# Whole-cell proteome of human QBI-293 (HEK293-derived) cells expressing GFP-tagged P301L Tau (1 to 409 of 6969)

QBI-293 is a subclone of the human embryonic kidney line HEK293, and here it stably expresses full-length human Tau carrying the P301L mutation with a C-terminal GFP tag. The cells were further transduced by retrovirus with either an anti-GFP binder fused to VHL or an anti-GFP control construct, both FLAG-tagged. VHL is the substrate receptor of a cullin-RING E3 ubiquitin ligase, so fusing it to a GFP binder is meant to direct GFP-tagged Tau to the proteasome, a genetically encoded form of targeted protein degradation. Cells carrying the VHL fusion were lysed in urea and the total proteome was measured without enrichment, with conditions from two treatment sets pooled.

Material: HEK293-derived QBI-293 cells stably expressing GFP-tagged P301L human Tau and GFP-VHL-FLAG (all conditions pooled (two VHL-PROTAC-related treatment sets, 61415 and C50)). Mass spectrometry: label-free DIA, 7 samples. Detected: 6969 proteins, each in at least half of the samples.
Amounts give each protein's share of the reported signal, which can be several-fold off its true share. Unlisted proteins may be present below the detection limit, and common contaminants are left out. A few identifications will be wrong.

1. H2BK1/H2BC26 Histone H2B type 2-K1	8.3%
2. H3-7 Histone H3-7	3%
3. H4C1 Histone H4	2.5%
4. TUBA1C Tubulin alpha-1C chain	2.5%
5. TUBA4A/TUBA1C/TUBA8 Tubulin alpha-4A chain	1.6%
6. H3C1/H3-3A/H3C15 Histone H3.1	1.1%
7. GAPDH Glyceraldehyde-3-phosphate dehydrogenase	1.1%
8. HSPA1A/HSPA1B Heat shock 70 kDa protein 1A	0.84%
9. ACTB/ACTG1 Actin, cytoplasmic 1	0.81%
10. TUBB8B/TUBB4A/TUBB/… Tubulin beta 8B	0.76%
11. TUBB Tubulin beta chain	0.75%
12. H2AC20 Histone H2A type 2-C	0.74%
13. EEF1A1/EEF1A1P5 Elongation factor 1-alpha 1	0.69%
14. HSPA1L Heat shock 70 kDa protein 1-like	0.6%
15. ENO1 Alpha-enolase	0.59%
16. HNRNPA1 Heterogeneous nuclear ribonucleoprotein A1	0.55%
17. LDHB L-lactate dehydrogenase B chain	0.55%
18. VIM Vimentin	0.51%
19. PKM Pyruvate kinase PKM	0.49%
20. PPIA Peptidyl-prolyl cis-trans isomerase A	0.44%
21. CKB Creatine kinase B-type	0.44%
22. H1-4/H1-2 Histone H1.4	0.42%
23. PLS3 Plastin-3	0.39%
24. TUBAL3/TUBA4A/TUBA1C/… Tubulin alpha chain-like 3	0.38%
25. MIF Macrophage migration inhibitory factor	0.36%
26. PRDX1 Peroxiredoxin-1	0.33%
27. EEF2 Elongation factor 2	0.32%
28. HSPD1 60 kDa heat shock protein, mitochondrial	0.32%
29. RPL6 Large ribosomal subunit protein eL6	0.3%
30. HSPE1 10 kDa heat shock protein, mitochondrial	0.3%
31. HSP90AB1 Heat shock protein HSP 90-beta	0.3%
32. PFN1 Profilin-1	0.29%
33. RPS8 Small ribosomal subunit protein eS8	0.29%
34. UCHL1 Ubiquitin carboxyl-terminal hydrolase isozyme L1	0.29%
35. PTGES3 Prostaglandin E synthase 3	0.29%
36. PCBP2 Poly(rC)-binding protein 2	0.28%
37. HNRNPU Heterogeneous nuclear ribonucleoprotein U	0.28%
38. EEF1A2 Elongation factor 1-alpha 2	0.27%
39. HSPA8 Heat shock cognate 71 kDa protein	0.26%
40. HNRNPK Heterogeneous nuclear ribonucleoprotein K	0.26%
41. HNRNPC Heterogeneous nuclear ribonucleoproteins C1/C2	0.25%
42. ATP5F1B ATP synthase F(1) complex subunit beta, mitochondrial	0.25%
43. TPI1 Triosephosphate isomerase	0.25%
44. RPL22 Large ribosomal subunit protein eL22	0.24%
45. RPL27A Large ribosomal subunit protein uL15	0.24%
46. GSTP1 Glutathione S-transferase P	0.24%
47. RPL10 Large ribosomal subunit protein uL16	0.23%
48. HNRNPA2B1 Heterogeneous nuclear ribonucleoproteins A2/B1	0.23%
49. EEF1G Elongation factor 1-gamma	0.23%
50. HSP90AA1 Heat shock protein HSP 90-alpha	0.23%
51. CALM1/CALM2/CALM3 Calmodulin-1	0.22%
52. CFL1 Cofilin-1	0.22%
53. PRDX2 Peroxiredoxin-2	0.22%
54. RPS6 Small ribosomal subunit protein eS6	0.21%
55. RPS7 Small ribosomal subunit protein eS7	0.21%
56. RPL31 Large ribosomal subunit protein eL31	0.21%
57. RPL12 Large ribosomal subunit protein uL11	0.21%
58. HSP90B1 Endoplasmin	0.21%
59. ALDOA Fructose-bisphosphate aldolase A	0.2%
60. RPLP2 Large ribosomal subunit protein P2	0.2%
61. TAGLN2 Transgelin-2	0.2%
62. TBCA Tubulin-specific chaperone A	0.2%
63. RPL4 Large ribosomal subunit protein uL4	0.19%
64. NPM1 Nucleophosmin	0.19%
65. RPS9 Small ribosomal subunit protein uS4	0.19%
66. STMN1 Stathmin	0.18%
67. RPS13 Small ribosomal subunit protein uS15	0.18%
68. RPS2 Small ribosomal subunit protein uS5	0.18%
69. RPS25 Small ribosomal subunit protein eS25	0.18%
70. HNRNPM Heterogeneous nuclear ribonucleoprotein M	0.17%
71. LDHA L-lactate dehydrogenase A chain	0.17%
72. EIF4A1 Eukaryotic initiation factor 4A-I	0.17%
73. RPL35 Large ribosomal subunit protein uL29	0.16%
74. RPL30 Large ribosomal subunit protein eL30	0.16%
75. RPS18 Small ribosomal subunit protein uS13	0.16%
76. RPSA Small ribosomal subunit protein uS2	0.16%
77. RPL7 Large ribosomal subunit protein uL30	0.16%
78. PRDX4 Peroxiredoxin-4	0.16%
79. TUBB4B/TUBB2A/TUBB2B Tubulin beta-4B chain	0.16%
80. PCBP1 Poly(rC)-binding protein 1	0.16%
81. HMGN2 Non-histone chromosomal protein HMG-17	0.16%
82. UBA1 Ubiquitin-like modifier-activating enzyme 1	0.15%
83. RPS12 Small ribosomal subunit protein eS12	0.15%
84. YWHAZ 14-3-3 protein zeta/delta	0.15%
85. SRSF3 Serine/arginine-rich splicing factor 3	0.15%
86. PGK1 Phosphoglycerate kinase 1	0.15%
87. RPS11 Small ribosomal subunit protein uS17	0.15%
88. RPL3 Large ribosomal subunit protein uL3	0.14%
89. H2BC12 Histone H2B type 1-K	0.14%
90. BTF3 Transcription factor BTF3	0.14%
91. MDH1 Malate dehydrogenase, cytoplasmic	0.14%
92. RPL23 Large ribosomal subunit protein uL14	0.14%
93. RPS14 Small ribosomal subunit protein uS11	0.14%
94. EEF1B2 Elongation factor 1-beta	0.14%
95. RPL10A Large ribosomal subunit protein uL1	0.14%
96. RAN GTP-binding nuclear protein Ran	0.13%
97. RPL34 Large ribosomal subunit protein eL34	0.13%
98. RPL7A Large ribosomal subunit protein eL8	0.13%
99. RPS4X Small ribosomal subunit protein eS4, X isoform	0.13%
100. ACTBL2 Beta-actin-like protein 2	0.13%
101. CCT2 T-complex protein 1 subunit beta	0.13%
102. RPS10 Small ribosomal subunit protein eS10	0.13%
103. RPL13 Large ribosomal subunit protein eL13	0.13%
104. HSPA9 Stress-70 protein, mitochondrial	0.13%
105. KHSRP Far upstream element-binding protein 2	0.13%
106. CLTC Clathrin heavy chain 1	0.13%
107. PDIA6 Protein disulfide-isomerase A6	0.12%
108. RPS21 Small ribosomal subunit protein eS21	0.12%
109. ATP5F1A ATP synthase F(1) complex subunit alpha, mitochondrial	0.12%
110. RPS20 Small ribosomal subunit protein uS10	0.12%
111. RPL5 Large ribosomal subunit protein uL18	0.12%
112. RANBP1 Ran-specific GTPase-activating protein	0.12%
113. RPL13A Large ribosomal subunit protein uL13	0.12%
114. RPL11 Large ribosomal subunit protein uL5	0.12%
115. EEF1D Elongation factor 1-delta	0.12%
116. C1QBP Complement component 1 Q subcomponent-binding protein, mitochondrial	0.12%
117. PRDX6 Peroxiredoxin-6	0.12%
118. RPL18 Large ribosomal subunit protein eL18	0.12%
119. NASP Nuclear autoantigenic sperm protein	0.11%
120. PSMA1 Proteasome subunit alpha type-1	0.11%
121. KRT8 Keratin, type II cytoskeletal 8	0.11%
122. CCT3 T-complex protein 1 subunit gamma	0.11%
123. GLO1 Lactoylglutathione lyase	0.11%
124. CCT4 T-complex protein 1 subunit delta	0.11%
125. CCT5 T-complex protein 1 subunit epsilon	0.11%
126. PDIA3 Protein disulfide-isomerase A3	0.11%
127. FASN Fatty acid synthase	0.11%
128. KPNA2 Importin subunit alpha-1	0.11%
129. TKT Transketolase	0.11%
130. RPL38 Large ribosomal subunit protein eL38	0.11%
131. VDAC2 Non-selective voltage-gated ion channel VDAC2	0.11%
132. FAU Ubiquitin-like FUBI-ribosomal protein eS30 fusion protein	0.11%
133. PCBP3/PCBP1/PCBP2 Poly(rC)-binding protein 3	0.11%
134. MDH2 Malate dehydrogenase, mitochondrial	0.11%
135. SNRPD3 Small nuclear ribonucleoprotein Sm D3	0.1%
136. RPLP0 Large ribosomal subunit protein uL10	0.1%
137. CCT8 T-complex protein 1 subunit theta	0.1%
138. PHGDH D-3-phosphoglycerate dehydrogenase	0.1%
139. COX5A Cytochrome c oxidase subunit 5A, mitochondrial	0.1%
140. RPS17 Small ribosomal subunit protein eS17	0.1%
141. RPL14 Large ribosomal subunit protein eL14	0.1%
142. GANAB Neutral alpha-glucosidase AB	0.1%
143. YWHAE 14-3-3 protein epsilon	0.1%
144. RPS3A Small ribosomal subunit protein eS1	0.1%
145. AHCY Adenosylhomocysteinase	0.1%
146. ANXA2 Annexin A2	0.1%
147. EIF5A Eukaryotic translation initiation factor 5A-1	0.1%
148. RPS15A Small ribosomal subunit protein uS8	0.098%
149. HNRNPD Heterogeneous nuclear ribonucleoprotein D0	0.097%
150. APRT Adenine phosphoribosyltransferase	0.097%
151. SNRPG Small nuclear ribonucleoprotein G	0.097%
152. RPS3 Small ribosomal subunit protein uS3	0.097%
153. HNRNPDL Heterogeneous nuclear ribonucleoprotein D-like	0.097%
154. HSPA5 Endoplasmic reticulum chaperone BiP	0.096%
155. HNRNPH1 Heterogeneous nuclear ribonucleoprotein H	0.096%
156. TXN Thioredoxin	0.095%
157. RPS23 Small ribosomal subunit protein uS12	0.094%
158. ANXA1 Annexin A1	0.093%
159. SHMT2 Serine hydroxymethyltransferase, mitochondrial	0.093%
160. PHB1 Prohibitin 1	0.091%
161. MACROH2A1 Core histone macro-H2A.1	0.09%
162. MYL12B/MYL12A Myosin regulatory light chain 12B	0.089%
163. PCNA Proliferating cell nuclear antigen	0.088%
164. PARK7 Parkinson disease protein 7	0.087%
165. HNRNPL Heterogeneous nuclear ribonucleoprotein L	0.087%
166. PGAM1 Phosphoglycerate mutase 1	0.086%
167. XRCC5 X-ray repair cross-complementing protein 5	0.085%
168. CCT7 T-complex protein 1 subunit eta	0.084%
169. CUTA Protein CutA	0.084%
170. PEBP1 Phosphatidylethanolamine-binding protein 1	0.084%
171. BANF1 Barrier-to-autointegration factor	0.083%
172. MYL6 Myosin light polypeptide 6	0.083%
173. RAC3/RAC1 Ras-related C3 botulinum toxin substrate 3	0.083%
174. H2AZ1/H2AZ2 Histone H2A.Z	0.082%
175. STIP1 Stress-induced-phosphoprotein 1	0.082%
176. HINT1 Adenosine 5'-monophosphoramidase HINT1	0.082%
177. RHOC/RHOA Rho-related GTP-binding protein RhoC	0.082%
178. KPNB1 Importin subunit beta-1	0.082%
179. XRCC6 X-ray repair cross-complementing protein 6	0.081%
180. KRT18 Keratin, type I cytoskeletal 18	0.08%
181. RPL15 Large ribosomal subunit protein eL15	0.079%
182. P4HB Protein disulfide-isomerase	0.079%
183. YWHAQ 14-3-3 protein theta	0.079%
184. RPS16 Small ribosomal subunit protein uS9	0.078%
185. NONO Non-POU domain-containing octamer-binding protein	0.078%
186. RPL9 Large ribosomal subunit protein uL6	0.078%
187. PTMS Parathymosin	0.078%
188. MYH9 Myosin-9	0.077%
189. RPL36A/RPL36AL Large ribosomal subunit protein eL42	0.076%
190. HNRNPR Heterogeneous nuclear ribonucleoprotein R	0.075%
191. GSTO1 Glutathione S-transferase omega-1	0.075%
192. DHX9 ATP-dependent RNA helicase A	0.074%
193. PPP2R1A Serine/threonine-protein phosphatase 2A 65 kDa regulatory subunit A alpha isoform	0.073%
194. PA2G4 Proliferation-associated protein 2G4	0.073%
195. H2AC4/H2AC25/H2AC6 Histone H2A type 1-B/E	0.073%
196. RPN1 Dolichyl-diphosphooligosaccharide--protein glycosyltransferase subunit 1	0.073%
197. TCP1 T-complex protein 1 subunit alpha	0.073%
198. PSMB6 Proteasome subunit beta type-6	0.072%
199. PARP1 Poly [ADP-ribose] polymerase 1	0.072%
200. H2BC26 Histone H2B type 3-B	0.072%
201. CANX Calnexin	0.071%
202. RUVBL2 RuvB-like 2	0.071%
203. GPI Glucose-6-phosphate isomerase	0.071%
204. RPS5 Small ribosomal subunit protein uS7	0.071%
205. PAICS Bifunctional phosphoribosylaminoimidazole carboxylase/phosphoribosylaminoimidazole succinocarboxamide synthetase	0.07%
206. CS Citrate synthase, mitochondrial	0.07%
207. RPL24 Large ribosomal subunit protein eL24	0.07%
208. RPS19 Small ribosomal subunit protein eS19	0.07%
209. VDAC1 Non-selective voltage-gated ion channel VDAC1	0.07%
210. RPL39/RPL39P5 Large ribosomal subunit protein eL39	0.069%
211. RACK1 Small ribosomal subunit protein RACK1	0.069%
212. RPL35A Large ribosomal subunit protein eL33	0.069%
213. ACLY ATP-citrate synthase	0.068%
214. IGF2BP1 Insulin-like growth factor 2 mRNA-binding protein 1	0.068%
215. PLEC Plectin	0.067%
216. MATR3 Matrin-3	0.067%
217. TRIM28 Transcription intermediary factor 1-beta	0.067%
218. CLU Clusterin	0.066%
219. CNBP CCHC-type zinc finger nucleic acid binding protein	0.066%
220. SNRPB/SNRPN Small nuclear ribonucleoprotein-associated proteins B and B'	0.066%
221. SNRPD1 Small nuclear ribonucleoprotein Sm D1	0.066%
222. PSMC3 26S proteasome regulatory subunit 6A	0.065%
223. DNPH1 5-hydroxymethyl-dUMP N-hydrolase	0.065%
224. RPL29 Large ribosomal subunit protein eL29	0.065%
225. DDX5 Probable ATP-dependent RNA helicase DDX5	0.064%
226. FKBP4 Peptidyl-prolyl cis-trans isomerase FKBP4	0.064%
227. ILF3 Interleukin enhancer-binding factor 3	0.064%
228. HMGB1 High mobility group protein B1	0.064%
229. FLNA Filamin-A	0.064%
230. HNRNPAB Heterogeneous nuclear ribonucleoprotein A/B	0.064%
231. SFPQ Splicing factor, proline- and glutamine-rich	0.064%
232. NCL Nucleolin	0.063%
233. SMS Spermine synthase	0.062%
234. RPS26 Small ribosomal subunit protein eS26	0.062%
235. CAND1 Cullin-associated NEDD8-dissociated protein 1	0.061%
236. IMPDH2 Inosine-5'-monophosphate dehydrogenase 2	0.061%
237. VCP Transitional endoplasmic reticulum ATPase	0.061%
238. TALDO1 Transaldolase	0.061%
239. RPL36 Large ribosomal subunit protein eL36	0.061%
240. ATP5PO ATP synthase peripheral stalk subunit OSCP, mitochondrial	0.061%
241. CCT6A T-complex protein 1 subunit zeta	0.06%
242. LRRC59 Leucine-rich repeat-containing protein 59	0.06%
243. PSMA4 Proteasome subunit alpha type-4	0.06%
244. NAP1L1 Nucleosome assembly protein 1-like 1	0.06%
245. TMEM109 Voltage-gated monoatomic cation channel TMEM109	0.06%
246. PRPS2/PRPS1 Ribose-phosphate pyrophosphokinase 2	0.06%
247. DDX17 Probable ATP-dependent RNA helicase DDX17	0.06%
248. CLIC1 Chloride intracellular channel protein 1	0.06%
249. RSL1D1 Ribosomal L1 domain-containing protein 1	0.059%
250. ESD S-formylglutathione hydrolase	0.059%
251. TARS1 Threonine--tRNA ligase 1, cytoplasmic	0.059%
252. SRSF1 Serine/arginine-rich splicing factor 1	0.059%
253. SERPINH1 Serpin H1	0.059%
254. RPL8 Large ribosomal subunit protein uL2	0.059%
255. RAB1A/RAB1B Ras-related protein Rab-1A	0.059%
256. ANP32A Acidic leucine-rich nuclear phosphoprotein 32 family member A	0.058%
257. LMNA Prelamin-A/C	0.058%
258. HNRNPA3 Heterogeneous nuclear ribonucleoprotein A3	0.058%
259. PSMA6 Proteasome subunit alpha type-6	0.058%
260. RPL32 Large ribosomal subunit protein eL32	0.057%
261. ACP1 Low molecular weight phosphotyrosine protein phosphatase	0.057%
262. PHB2 Prohibitin-2	0.057%
263. ARHGDIA Rho GDP-dissociation inhibitor 1	0.057%
264. ILF2 Interleukin enhancer-binding factor 2	0.056%
265. RPL19 Large ribosomal subunit protein eL19	0.056%
266. LMNB1 Lamin-B1	0.056%
267. VCL Vinculin	0.055%
268. CSE1L Exportin-2	0.054%
269. SUMO1 Small ubiquitin-related modifier 1	0.054%
270. EIF4A3 Eukaryotic initiation factor 4A-III	0.054%
271. GDI2 Rab GDP dissociation inhibitor beta	0.054%
272. NME2P1/NME2 Putative nucleoside diphosphate kinase	0.053%
273. SND1 Staphylococcal nuclease domain-containing protein 1	0.053%
274. UBE2M NEDD8-conjugating enzyme Ubc12	0.053%
275. RAB7A Ras-related protein Rab-7a	0.053%
276. SOD1 Superoxide dismutase [Cu-Zn]	0.053%
277. ATIC Bifunctional purine biosynthesis protein ATIC	0.053%
278. SKP1 S-phase kinase-associated protein 1	0.052%
279. EIF6 Eukaryotic translation initiation factor 6	0.052%
280. EIF4H Eukaryotic translation initiation factor 4H	0.052%
281. RAB11A/RAB11B Ras-related protein Rab-11A	0.052%
282. ATP5MG ATP synthase F(0) complex subunit g, mitochondrial	0.052%
283. SUB1 Activated RNA polymerase II transcriptional coactivator p15	0.052%
284. DDOST Dolichyl-diphosphooligosaccharide--protein glycosyltransferase 48 kDa subunit	0.052%
285. DDB1 DNA damage-binding protein 1	0.051%
286. ITFG2 KICSTOR complex protein ITFG2	0.051%
287. FEN1 Flap endonuclease 1	0.051%
288. G3BP1 Ras GTPase-activating protein-binding protein 1	0.05%
289. PSMA7 Proteasome subunit alpha type-7	0.05%
290. RHOA Transforming protein RhoA	0.049%
291. MTHFD1 C-1-tetrahydrofolate synthase, cytoplasmic	0.049%
292. HNRNPF Heterogeneous nuclear ribonucleoprotein F	0.049%
293. ANP32B Acidic leucine-rich nuclear phosphoprotein 32 family member B	0.049%
294. JPT1 Jupiter microtubule associated homolog 1	0.049%
295. EIF4B Eukaryotic translation initiation factor 4B	0.049%
296. HSPB1 Heat shock protein beta-1	0.048%
297. PSME3 Proteasome activator complex subunit 3	0.048%
298. PDCD5 Programmed cell death protein 5	0.048%
299. CBR1 Carbonyl reductase [NADPH] 1	0.048%
300. HMGCS1 Hydroxymethylglutaryl-CoA synthase, cytoplasmic	0.048%
301. RUVBL1 RuvB-like 1	0.048%
302. RPL26/RPL26L1 Large ribosomal subunit protein uL24	0.048%
303. FSCN1 Fascin	0.047%
304. AK2 Adenylate kinase 2, mitochondrial	0.047%
305. NUTF2 Nuclear transport factor 2	0.047%
306. CTTN Src substrate cortactin	0.047%
307. PRKDC DNA-dependent protein kinase catalytic subunit	0.047%
308. RAB5C Ras-related protein Rab-5C	0.047%
309. EIF2S3 Eukaryotic translation initiation factor 2 subunit 3	0.047%
310. PCMT1 Protein-L-isoaspartate(D-aspartate) O-methyltransferase	0.046%
311. ACAT2 Acetyl-CoA acetyltransferase, cytosolic	0.046%
312. CAPZA1 F-actin-capping protein subunit alpha-1	0.046%
313. PRPF19 Pre-mRNA-processing factor 19	0.046%
314. HSPA4 Heat shock 70 kDa protein 4	0.046%
315. ATP1A1 Sodium/potassium-transporting ATPase subunit alpha-1	0.046%
316. SLC1A5 Neutral amino acid transporter B(0)	0.045%
317. KHDRBS1 KH domain-containing, RNA-binding, signal transduction-associated protein 1	0.045%
318. RPS27/RPS27L Small ribosomal subunit protein eS27	0.045%
319. PSMA2 Proteasome subunit alpha type-2	0.045%
320. MCM5 DNA replication licensing factor MCM5	0.045%
321. MCM7 DNA replication licensing factor MCM7	0.045%
322. RCN1 Reticulocalbin-1	0.045%
323. PPA1 Inorganic pyrophosphatase	0.045%
324. RAB1B Ras-related protein Rab-1B	0.045%
325. RPL27 Large ribosomal subunit protein eL27	0.044%
326. ATP5ME ATP synthase F(0) complex subunit e, mitochondrial	0.044%
327. MARS1 Methionine--tRNA ligase, cytoplasmic	0.043%
328. PSMB2 Proteasome subunit beta type-2	0.043%
329. RTCB RNA-splicing ligase RtcB homolog	0.043%
330. RAP1B/RAP1A Ras-related protein Rap-1b	0.043%
331. SLC25A3 Solute carrier family 25 member 3	0.043%
332. SEPTIN2 Septin-2	0.043%
333. PRDX3 Thioredoxin-dependent peroxide reductase, mitochondrial	0.043%
334. DDX21 Nucleolar RNA helicase 2	0.043%
335. MCM3 DNA replication licensing factor MCM3	0.043%
336. RPL21 Large ribosomal subunit protein eL21	0.043%
337. EIF3K Eukaryotic translation initiation factor 3 subunit K	0.042%
338. COX5B Cytochrome c oxidase subunit 5B, mitochondrial	0.042%
339. GART Trifunctional purine biosynthetic protein adenosine-3	0.042%
340. BSG Basigin	0.042%
341. DDX39B Spliceosome RNA helicase DDX39B	0.042%
342. DSTN Destrin	0.042%
343. TRAP1 Heat shock protein 75 kDa, mitochondrial	0.042%
344. ECHS1 Enoyl-CoA hydratase, mitochondrial	0.041%
345. SURF4 Surfeit locus protein 4	0.041%
346. FABP5 Fatty acid-binding protein 5	0.041%
347. RRM1 Ribonucleoside-diphosphate reductase large subunit	0.041%
348. GOT2 Aspartate aminotransferase, mitochondrial	0.041%
349. SUPT16H FACT complex subunit SPT16	0.041%
350. SNRPD2 Small nuclear ribonucleoprotein Sm D2	0.041%
351. ST13 Hsc70-interacting protein	0.041%
352. ALDH7A1 Alpha-aminoadipic semialdehyde dehydrogenase	0.041%
353. YBX1 Y-box-binding protein 1	0.04%
354. PMPCB Mitochondrial-processing peptidase subunit beta	0.04%
355. RPS28 Small ribosomal subunit protein eS28	0.04%
356. FUBP1 Far upstream element-binding protein 1	0.04%
357. JPT2 Jupiter microtubule associated homolog 2	0.04%
358. PSMC6 26S proteasome regulatory subunit 10B	0.04%
359. DUT Deoxyuridine 5'-triphosphate nucleotidohydrolase, mitochondrial	0.04%
360. ACOT7 Cytosolic acyl coenzyme A thioester hydrolase	0.039%
361. PSAT1 Phosphoserine aminotransferase	0.039%
362. MT-CO2 Cytochrome c oxidase subunit 2	0.039%
363. IDI1 Isopentenyl-diphosphate Delta-isomerase 1	0.039%
364. PHF5A PHD finger-like domain-containing protein 5A	0.039%
365. RPL17 Large ribosomal subunit protein uL22	0.039%
366. NME2 Nucleoside diphosphate kinase B	0.039%
367. PGD 6-phosphogluconate dehydrogenase, decarboxylating	0.039%
368. NPEPPS Puromycin-sensitive aminopeptidase	0.039%
369. COPA Coatomer subunit alpha	0.039%
370. U2AF2 Splicing factor U2AF 65 kDa subunit	0.039%
371. PPIB Peptidyl-prolyl cis-trans isomerase B	0.039%
372. MCM6 DNA replication licensing factor MCM6	0.039%
373. PPIH Peptidyl-prolyl cis-trans isomerase H	0.039%
374. MSN Moesin	0.038%
375. SNRNP40 U5 small nuclear ribonucleoprotein 40 kDa protein	0.038%
376. PFDN2 Prefoldin subunit 2	0.038%
377. AIP AH receptor-interacting protein	0.038%
378. ELOB Elongin-B	0.038%
379. NARS1 Asparagine--tRNA ligase, cytoplasmic	0.038%
380. HPRT1 Hypoxanthine-guanine phosphoribosyltransferase	0.038%
381. HSD17B4 Peroxisomal multifunctional enzyme type 2	0.038%
382. OAT Ornithine aminotransferase, mitochondrial	0.038%
383. RPN2 Dolichyl-diphosphooligosaccharide--protein glycosyltransferase subunit 2	0.038%
384. UBA2 SUMO-activating enzyme subunit 2	0.038%
385. CAPRIN1 Caprin-1	0.038%
386. UBE2D3/UBE2D2 Ubiquitin-conjugating enzyme E2 D3	0.038%
387. DDX1 ATP-dependent RNA helicase DDX1	0.038%
388. PDLIM1 PDZ and LIM domain protein 1	0.038%
389. SET Protein SET	0.038%
390. SRM Spermidine synthase	0.038%
391. RPL37A Large ribosomal subunit protein eL43	0.037%
392. CDK1 Cyclin-dependent kinase 1	0.037%
393. COX6B1 Cytochrome c oxidase subunit 6B1	0.037%
394. SRRM2 Serine/arginine repetitive matrix protein 2	0.037%
395. VTA1 Vacuolar protein sorting-associated protein VTA1 homolog	0.037%
396. RNPS1 RNA-binding protein with serine-rich domain 1	0.037%
397. SARNP SAP domain-containing ribonucleoprotein	0.037%
398. SFXN1 Sideroflexin-1	0.037%
399. DDX3X ATP-dependent RNA helicase DDX3X	0.037%
400. CDKN2A Cyclin-dependent kinase inhibitor 2A	0.037%
401. ATP6V1B2 V-type proton ATPase subunit B, brain isoform	0.037%
402. TUBB2A/TUBB2B Tubulin beta-2A chain	0.036%
403. IARS1 Isoleucine--tRNA ligase, cytoplasmic	0.036%
404. ATP5MF ATP synthase F(0) complex subunit f, mitochondrial	0.036%
405. HNRNPA0 Heterogeneous nuclear ribonucleoprotein A0	0.036%
406. FBL rRNA 2'-O-methyltransferase fibrillarin	0.036%
407. PPIF Peptidyl-prolyl cis-trans isomerase F, mitochondrial	0.036%
408. ALDH18A1 Delta-1-pyrroline-5-carboxylate synthase	0.036%
409. STOML2 Stomatin-like protein 2, mitochondrial	0.035%

Histones, tubulins, glycolytic enzymes such as GAPDH, ENO1 and PKM, and cytosolic chaperones dominate the top of the list, as expected for a whole-cell lysate of a proliferating line. UCHL1 and CKB are near the top, consistent with the neuronal-like expression profile often noted in HEK293 cells. Values are each protein's share of total intensity, not absolute amounts. Conditions from two treatment sets are combined, so the list describes the shared cell background rather than either condition alone.